## Os05g0171200, Os05g0171200 protein in Oryza sativa

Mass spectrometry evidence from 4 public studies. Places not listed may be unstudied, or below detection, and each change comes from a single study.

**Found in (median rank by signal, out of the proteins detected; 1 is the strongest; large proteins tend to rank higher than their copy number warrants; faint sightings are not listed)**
* seed  rank 1400 of 6000 (1 study)
* leaf  rank 2800 of 7500 (3 studies, 850 to 4000)
* shoot (Oryza sativa with Rhizoctonia solani)  rank 2600 of 4300 (1 study)
* shoot  rank 2600 of 4300 (1 study)

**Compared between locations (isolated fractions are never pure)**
* seed vs leaf [Oryza sativa]: 3.8× higher (n=3)